**LTL1 GDSL esterase/lipase LTL1 in Arabidopsis thaliana**

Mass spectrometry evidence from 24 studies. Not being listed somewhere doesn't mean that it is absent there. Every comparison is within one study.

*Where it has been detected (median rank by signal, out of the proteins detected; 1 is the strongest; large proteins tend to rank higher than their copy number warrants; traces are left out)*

- rosette — #1000 of 4600 (2 studies, 720 to 1300)
- leaf — #1100 of 3100 (3 studies, 870 to 1200)
- seedling — #2000 of 4900 (9 studies, middle half 1500 to 2800)
- whole plant — #1900 of 4600 (3 studies, 1400 to 2000)
- shoot — #1900 of 4100 (4 studies, 1900 to 2300)

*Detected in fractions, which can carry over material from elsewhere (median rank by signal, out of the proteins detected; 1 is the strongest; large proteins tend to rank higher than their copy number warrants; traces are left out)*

- leaf, cell wall — #300 of 2300 (1 study)

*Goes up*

- leaves of 28-day-old Arabidopsis thaliana plants; pNHP2 line vs wild type: 1.8x (n=3)
- seeds of Arabidopsis thaliana accession Col-0; imbibed (48 h) vs after-ripened seeds, monosomal fraction: 21x (n=3)
- whole seedlings of Arabidopsis thaliana Col-0 grown 3 days in the dark; 24 h white light vs 0 h (etiolated): 1.6x (n=3)

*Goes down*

- Arabidopsis thaliana Col-0 plants; carbon starvation vs control with carbon: 2.1x (n=4)
- Arabidopsis thaliana plants; carbon starvation vs control with carbon, in atg5 knockout: 5.4x (n=4)
- Arabidopsis thaliana plants; nitrogen starvation vs control with nitrogen, in atg7 knockout: 1.5x (n=4)

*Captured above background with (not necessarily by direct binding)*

- streptavidin pull-downs from 10-day-old Arabidopsis thaliana seedlings; ACINUSΔRSB-TurboID vs TurboID-YFP control: quantified only in ACINUS ΔRSB-TurboID (n=3)